Title: Xpo4 – Exportin-4, Mus musculus

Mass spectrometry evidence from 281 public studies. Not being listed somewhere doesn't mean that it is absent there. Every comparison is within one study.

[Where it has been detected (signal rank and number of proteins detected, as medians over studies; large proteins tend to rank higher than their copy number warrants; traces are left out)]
- MH22a cells  rank 950 of 6300 (1 study)
- activated CD4+ T cells  rank 880 of 4600 (2 studies, 830 to 940)
- ML-1 cells  rank 1100 of 7000 (1 study)
- NSC-34 cells  rank 1100 of 6300 (1 study)
- embryo head  rank 1300 of 7400 (1 study)
- somites  rank 1500 of 7500 (1 study)
- anterior presomitic mesoderm  rank 1500 of 7500 (1 study)
- activated B cells  rank 1600 of 7800 (2 studies, 1300 to 1900)
- N9 microglia  rank 1500 of 6300 (1 study)
- gastruloids  rank 1400 of 5000 (1 study)
- posterior presomitic mesoderm  rank 1700 of 7400 (1 study)
- head  rank 1500 of 5800 (1 study)
- nucleus accumbens  rank 1500 of 5400 (1 study)
- cytotoxic T cells  rank 1800 of 6600 (5 studies, 690 to 3200)
- γδT17 cells  rank 1800 of 6100 (1 study)
- B cells  rank 1900 of 6800 (2 studies, 770 to 3000)
- blood progenitor cells  rank 2100 of 8300 (1 study)
- Ba/F3 cells  rank 1700 of 4900 (3 studies, 1600 to 2000)
- reticulocytes  rank 1100 of 2000 (1 study)
- activated splenocytes  rank 1800 of 5000 (1 study)
- Th2 cells  rank 2100 of 7200 (2 studies, 1200 to 3000)
- CD8+ T cells  rank 2200 of 6800 (9 studies, middle half 2100 to 3100)
- MEF cells  rank 1900 of 5100 (1 study)
- cortical astrocytes  rank 2100 of 6500 (1 study)
- subcutaneous white adipose tissue  rank 2100 of 6100 (3 studies, 1700 to 2600)
- gastric epithelial cells  rank 1800 of 4400 (1 study)
- calvarial osteoblasts  rank 1900 of 4800 (1 study)
- bone marrow pro/pre-B cells  rank 1800 of 4200 (1 study)
- glomeruli  rank 2700 of 9700 (1 study)
- lymph node T cells  rank 2400 of 7000 (1 study)
- IMG microglial cells  rank 2500 of 7700 (2 studies, 2400 to 2600)
- muscle satellite cells  rank 1500 of 2700 (1 study)
- embryonic stem cells  rank 2000 of 5000 (21 studies, middle half 1500 to 2400)
- bone marrow  rank 2500 of 7600 (2 studies, 1300 to 3800)
- immortalized macrophages  rank 2000 of 4900 (1 study)
- embryonic fibroblasts  rank 2300 of 6500 (18 studies, middle half 1900 to 3000)
- skeletal muscle  rank 2400 of 6500 (3 studies, 2000 to 4300)
- epididymal white adipose tissue  rank 2400 of 6700 (2 studies, 2300 to 2500)
- AML cells  rank 2200 of 5600 (1 study)
- spermatocytes  rank 2500 of 7000 (1 study)
- E0771 cells  rank 2300 of 6000 (1 study)
- NIH-3T3 cells  rank 2500 of 6800 (3 studies, 2400 to 2800)
- blood myeloid cells  rank 2300 of 6000 (1 study)
- spermatogonia  rank 2600 of 7300 (1 study)
- spinal cord macrophages  rank 2800 of 8400 (1 study)
- cancer-associated fibroblasts  rank 2200 of 5500 (1 study)
- embryo  rank 2300 of 5400 (2 studies, 1300 to 3200)
- B16 cells  rank 2300 of 5600 (1 study)
- immortalized bone marrow-derived macrophages  rank 2200 of 5100 (3 studies, 2200 to 3300)
- granulosa cells  rank 1800 of 3200 (1 study)
- LLC cells  rank 2300 of 5500 (1 study)
- spleen B cells  rank 2500 of 5900 (2 studies, 2300 to 2600)
- B16-F10 cells  rank 2800 of 7400 (1 study)
- T cells  rank 2700 of 6800 (2 studies, 1900 to 3400)
- hepatoma cells  rank 3000 of 8600 (1 study)
- fibroblasts  rank 2600 of 6400 (2 studies, 2400 to 2800)
- MutuDC cells  rank 2700 of 6400 (1 study)
- spinal cord neural stem cells  rank 2400 of 5400 (1 study)
- thymus  rank 3000 of 7900 (2 studies, 2900 to 3100)
- spleen  rank 3000 of 7800 (8 studies, middle half 2100 to 3800)
- mIMCD-3 cells  rank 2400 of 5100 (2 studies, 1700 to 3200)
- small intestine  rank 2700 of 6000 (2 studies, 2000 to 3300)
- natural killer cells  rank 2300 of 4600 (1 study)
- heart left ventricle  rank 2500 of 5100 (1 study)
- retinal progenitor cells  rank 2400 of 4700 (1 study)
- muscle-tendon junction  rank 2000 of 3400 (1 study)
- pluripotent stem cells  rank 2900 of 7000 (1 study)
- ovary  rank 2900 of 6900 (2 studies, 2700 to 3200)
- BV-2 cells  rank 2800 of 6200 (3 studies, 2100 to 3500)
- CD4+ T cells  rank 3000 of 7100 (6 studies, 1800 to 3800)
- testis  rank 3000 of 7200 (5 studies, 1800 to 7300)
- forebrain  rank 3100 of 7600 (1 study)
- intestinal organoids  rank 2700 of 5300 (2 studies, 2400 to 2900)
- ileum  rank 2900 of 6100 (1 study)
- LM3 cells  rank 2800 of 5800 (1 study)
- spinal cord stem cell cultures  rank 3200 of 7700 (1 study)
- large intestine  rank 3200 of 7300 (1 study)
- cardiac outflow tract  rank 2900 of 6200 (1 study)
- Hepa 1-6 cells  rank 3300 of 7800 (1 study)
- podocytes  rank 3200 of 7400 (1 study)
- paw skin  rank 3100 of 6900 (2 studies)
- pancreatic epithelial cells  rank 2800 of 5400 (1 study)
- T-cell blasts  rank 2500 of 4100 (1 study)
- naive CD4+ T cells  rank 2400 of 3800 (1 study)
- gonadal adipose tissue  rank 3100 of 6400 (1 study)
- neocortex  rank 2800 of 5100 (1 study)
- mast cells  rank 3100 of 6600 (1 study)
- colon  rank 3600 of 8800 (3 studies, 2400 to 3800)
- intestine  rank 3500 of 8000 (1 study)
- lung neutrophils  rank 2500 of 4200 (1 study)
- hypothalamus  rank 3100 of 6300 (2 studies, 1900 to 4200)
- colon epithelial cells  rank 3300 of 7300 (2 studies, 2300 to 4300)
- preosteoclasts  rank 2900 of 5600 (1 study)
- C2C12 cells  rank 3000 of 6100 (2 studies, 2800 to 3300)
- microglia  rank 3300 of 7200 (4 studies, 2400 to 4200)
- CGR8 cells  rank 3000 of 6000 (1 study)
- cerebral cortex  rank 3500 of 7900 (2 studies, 1900 to 5000)
- Pfa1 cells  rank 2500 of 4100 (1 study)
- pancreas  rank 3300 of 7000 (3 studies, 1700 to 4900)
- midbrain  rank 2800 of 5100 (1 study)
- distal colon  rank 3100 of 6000 (1 study)
- bEnd.3 cells  rank 3000 of 5300 (2 studies)
- bone marrow neutrophils  rank 2700 of 4200 (1 study)
- pancreatic islets  rank 3800 of 8400 (3 studies, 3700 to 4100)
- Paneth cells  rank 2800 of 4600 (1 study)
- Hoxb8 progenitor cells  rank 2800 of 4800 (1 study)
- hematopoietic progenitor cells  rank 3400 of 6600 (1 study)
- lung  rank 3400 of 6600 (11 studies, middle half 3100 to 3900)
- proximal colon  rank 3200 of 5900 (1 study)
- primary myoblasts  rank 3300 of 6000 (1 study)
- Paneth cells (Mus musculus with Salmonella enterica)  rank 2900 of 4600 (1 study)
- brain endothelial cells  rank 3600 of 7200 (1 study)
- pancreatic cancer organoids  rank 3100 of 5100 (1 study)
- stomach  rank 3800 of 7700 (3 studies, 2700 to 4100)
- round spermatids  rank 3400 of 6100 (2 studies, 3200 to 3600)
- late 2-cell embryo  rank 3200 of 5200 (2 studies, 2800 to 3500)
- kidney  rank 3600 of 6800 (9 studies, middle half 2700 to 3700)
- forebrain excitatory neurons  rank 3000 of 4700 (1 study)
- retina  rank 3500 of 6100 (3 studies, 2400 to 4200)
- RAW264.7 cells  rank 3300 of 5300 (3 studies, 2900 to 3400)
- hippocampus  rank 3600 of 6400 (6 studies, 1900 to 5300)
- Th17 cells  rank 3500 of 6000 (1 study)
- marginal zone B cells  rank 3200 of 4900 (1 study)
- splenic marginal zone B cells  rank 3200 of 4900 (1 study)
- pericytes  rank 3200 of 5000 (1 study)
- soleus muscle  rank 3200 of 4900 (2 studies, 3100 to 3300)
- sciatic nerve  rank 3900 of 7000 (3 studies, 3700 to 4600)
- skin fibroblasts  rank 3400 of 5400 (1 study)
- tenocytes  rank 3600 of 6200 (1 study)
- peritoneal mast cells  rank 3200 of 4700 (1 study)
- bone marrow-derived macrophages  rank 3800 of 6500 (3 studies, 3300 to 4200)
- small intestine epithelium  rank 3300 of 4900 (1 study)
- pancreatic cancer cells  rank 4000 of 7100 (1 study)
- primary neurons  rank 4600 of 9200 (1 study)
- brain  rank 4100 of 7400 (9 studies, middle half 3600 to 4900)
- diaphragm  rank 3800 of 6100 (1 study)
- striatum  rank 4100 of 7000 (2 studies, 3000 to 5200)
- liver  rank 4100 of 6900 (24 studies, middle half 3500 to 4400)
- heart  rank 4000 of 6500 (3 studies, 280 to 4200)
- cortical neurons  rank 3800 of 5900 (2 studies, 3000 to 4600)
- muscle stem cells  rank 4100 of 6900 (1 study)
- cortex  rank 4100 of 6700 (1 study)
- MIN6 cells  rank 4600 of 8300 (1 study)
- femur  rank 4000 of 6200 (1 study)
- peritoneal macrophages  rank 4200 of 6800 (1 study)
- kidney glomerulus  rank 4800 of 8800 (1 study)
- brown adipose tissue  rank 4100 of 6100 (3 studies, 2600 to 5100)
- gonadal white adipocytes  rank 4600 of 7600 (1 study)
- forearm bone  rank 4200 of 6400 (1 study)
- dorsal root ganglion  rank 4600 of 7600 (2 studies, 3600 to 5700)
- subcutaneous adipose tissue  rank 5100 of 8700 (1 study)
- visceral adipose tissue  rank 5300 of 8700 (1 study)
- cultured microglia  rank 4900 of 7000 (1 study)
- thalamus  rank 5600 of 8800 (1 study)
- thoracic aorta  rank 5400 of 7900 (1 study)

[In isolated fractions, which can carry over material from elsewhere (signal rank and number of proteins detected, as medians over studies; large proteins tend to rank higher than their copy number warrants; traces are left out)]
- embryonic stem cells, nucleus  rank 1000 of 4200 (1 study)
- embryonic stem cells, nuclear extract  rank 1100 of 3800 (1 study)
- pancreas, soluble fraction  rank 1100 of 4000 (1 study)
- bone marrow, membranes  rank 1700 of 8900 (1 study)
- pluripotent stem cells, chromatin  rank 1400 of 5600 (1 study)
- embryonic stem cells, chromatin  rank 1700 of 7900 (1 study)
- bone marrow, cytoplasm  rank 2000 of 7300 (1 study)

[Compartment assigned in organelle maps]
- cytoplasm  liver

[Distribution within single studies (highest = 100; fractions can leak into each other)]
- blastocyst 100, morula 72, 8-cell embryo 60, 4-cell embryo 55, down to MII oocytes 39
- BV-2 cells 100, microglia 51, cultured microglia 29
- bone marrow 100, spleen 73, lung 60, subcutaneous white adipose tissue 47, down to liver 23
- paw skin 100, sciatic nerve 73, dorsal spinal cord 29, dorsal root ganglion 29
- fractions of neural stem cells: cytosol 100, whole 74, nucleus 50
- fractions of 4T1 cells: large extracellular vesicles 100, small extracellular vesicles 74, blebbisomes 66, 2800 g pellet 57, down to motile vesicles 9

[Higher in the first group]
- LPS + IL-4 stimulation vs naive, in primary B cells from mouse lymph nodes, activated in culture: 2.2-fold (n=3)
- anti-IgM (40 h) vs naive, in B cells purified from lymph nodes of adult C57BL/6 mice: 2-fold (n=3)
- anti-IgM + anti-CD40 (40 h) vs naive, in B cells purified from lymph nodes of adult C57BL/6 mice: 2.2-fold (n=3)
- anti-IgM + anti-CD40 + IL-4 (40 h) vs naive, in B cells purified from lymph nodes of adult C57BL/6 mice: 2-fold (n=3)
- anti-IgM + IL-4 (40 h) vs naive, in B cells purified from lymph nodes of adult C57BL/6 mice: 1.5-fold (n=3)
- blastocyst vs full-grown oocyte, in blastocysts from C57BL/6J female x PWK/PhJ male mice, cultured in vitro from 8-cell embryos vs full-grown oocytes of C57BL/6J female mice: quantified only in Blastocyst (n=2)
- CD3/CD28 stimulation for 48 h vs not stimulated, Foxk1 knockout, in CD8+ T cells from wild-type mice: 2.1-fold (n=4)
- Usp30 knockout vs wild type, both restimulated with anti-CD3 for 4.5 h, in in vitro activated cytotoxic T lymphocytes from mouse, maintained in IL-2: 2-fold (n=4)
- 48 h of epiblast-like cell induction vs untreated, in mouse embryonic stem cells (E14TG2a) differentiated towards epiblast-like cells: 1.7-fold (n=4)
- 72 h of epiblast-like cell induction vs untreated, in mouse embryonic stem cells (E14TG2a) differentiated towards epiblast-like cells: 1.7-fold (n=4)
- epiblast-like stem cells (72 h) vs 2iL ground state, in mouse E14Tg2a embryonic stem cells: 1.6-fold (n=3)
- epiblast-like cells (48 h differentiation) vs naive embryonic stem cells, both wild type, in epiblast-like cells differentiated for 48 h from mouse J1 embryonic stem cells vs naive mouse J1 embryonic stem cells cultured in 2i/LIF: 1.7-fold (n=3)
- liver-specific Lonp1 knockout vs wild type, in liver of mice: 1.7-fold (n=3)
- hepatocyte-specific Atg7 knockout vs control, in cytoplasmic fraction of livers from 3-month-old C57BL/6 mice: 2-fold
- valinomycin vs vehicle, in mouse NIH-3T3 fibroblasts: quantified only in Valinomycin (n=3)

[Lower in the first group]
- rapamycin vs no rapamycin, both with anti-IgM + anti-CD40 + IL-4, in primary B cells from mouse lymph nodes, activated in culture: 1.5-fold (n=3)
- Acly shRNA knockdown vs control, in mouse C3H10T1/2 cells: 1.8-fold (n=3)
- CRM12 C. rodentium-attached cells (6 dpi) vs uninfected, in EpCAM+ colonic epithelial cells sorted from distal colon of C57BL/6 mice: 1.4-fold (n=3)
- CYLD-deficient vs wild-type, day 3 of reprogramming, in mouse embryonic fibroblasts and early iPSC colonies during reprogramming with Yamanaka factors: 1.5-fold (n=3)
- CYLD-deficient vs wild-type, day 4 of reprogramming, in mouse embryonic fibroblasts and early iPSC colonies during reprogramming with Yamanaka factors: 1.7-fold (n=3)
- Elp3 knockout vs control, both with 50 nM rapamycin, in mouse EPP2 pancreatic cancer cells with doxycycline-induced Cas9: 1.6-fold (n=5)
- Rbm20 P635L knock-in vs wild type, in NP-40 soluble fraction of left ventricles of 14-17 week old mice: 1.5-fold (n=6)
- Rbm20 R636Q knock-in vs wild type, in NP-40 soluble fraction of left ventricles of 14-17 week old mice: 1.6-fold (n=6)
- day 4 neutrophils vs day 0 progenitors, control cells, in neutrophils differentiated from mouse Hoxb8 cells for 4 days vs mouse Hoxb8 cell-derived progenitors, before differentiation: 2.5-fold (n=3)
- 4 weeks vs 1 week of age, in kidney of C57BL/6J mice: 1.8-fold (n=10)
- 4 weeks vs 1 week of age, in liver of C57BL/6J mice: 1.7-fold (n=10)
- IgE and IL-4 vs untreated, in cultured primary mouse mast cells: 1.6-fold (n=4)
- osmotic stress (sucrose 450 mosm/L, 24 h) vs control medium, both Bpgm knockdown, in mouse embryonic fibroblast (MEF) cells: 1.7-fold (n=5)
- E15.5 vs E14, in neocortex lysate of CD-1 mice: 1.8-fold (n=3)
- Erk1 R84S vs wild-type Erk1, day 3, in NIH3T3 mouse fibroblast stable clones expressing human Erk1: 2.2-fold (n=3)
- beta-cell Vps41 knockout vs floxed control, in pancreatic islets of female mice: 1.7-fold (n=3)
- 4 weeks vs 1 week of age, in spleen of C57BL/6J mice: 1.7-fold (n=10)
- Mov10l1 conditional knockout vs littermate control, in testes of adult mice: 2.3-fold (n=5)

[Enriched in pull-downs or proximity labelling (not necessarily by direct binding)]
- CD5-OST pull-down vs wild-type control pull-down, anti-CD3 and anti-CD4 stimulation for 30 s, in Strep-Tactin pull-downs from short-term expanded primary CD4+ T cells of mice: 2.3-fold (n=3)
- 3XFLAG-TAZ pull-down vs 3XFLAG-Ruby pull-down, in anti-FLAG pull-downs from conditionally immortalized mouse podocytes (hsMPs) expressing 3XFLAG-tagged protein: quantified only in TAZ bait (n=5)

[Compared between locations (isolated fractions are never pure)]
- MoVes vs small EVs, in extracellular vesicles from mouse 4T1 breast cancer cells: 7.1-fold lower (n=3)
- MoVes vs large EVs, in extracellular vesicles from mouse 4T1 breast cancer cells: 12-fold lower (n=3)
- nucleus vs cytosol, in mouse neural stem cells: 2.1-fold lower (n=4)

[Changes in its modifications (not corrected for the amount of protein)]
- S521 phosphorylation (Q9ESJ0): insulin stimulation vs no insulin, both untreated, in 3T3-L1 adipocytes differentiated in culture from fibroblasts: 1.6-fold higher (n=4)
- S521 phosphorylation (Q9ESJ0): chronic insulin vs untreated, both insulin-stimulated, in mouse 3T3-L1 adipocytes differentiated in culture: 1.6-fold lower (n=4)
- S521 phosphorylation (Q9ESJ0): antimycin A vs untreated, both insulin-stimulated, in mouse 3T3-L1 adipocytes differentiated in culture: 1.6-fold lower (n=4)
- S521 phosphorylation (Q9ESJ0): JAK2 V617F vs wild-type JAK2, both untreated, in mouse Ba/F3 pro-B cells expressing JAK2: 1.5-fold higher (n=4)
- S521 phosphorylation (Q9ESJ0): etoposide (0.5 µM, 4 h) vs untreated, in mouse embryonic stem cells grown in SILAC medium: 4.3-fold lower (n=2)
- S521 phosphorylation (UID3917): 1 Gy X-rays vs unirradiated, 5 min after irradiation, in mouse IB10 embryonic stem cells: 1.6-fold higher (n=6)
- S521 phosphorylation (UID3917): 0.1 Gy X-rays vs unirradiated, 24 h after irradiation, in mouse IB10 embryonic stem cells: 1.5-fold higher (n=6)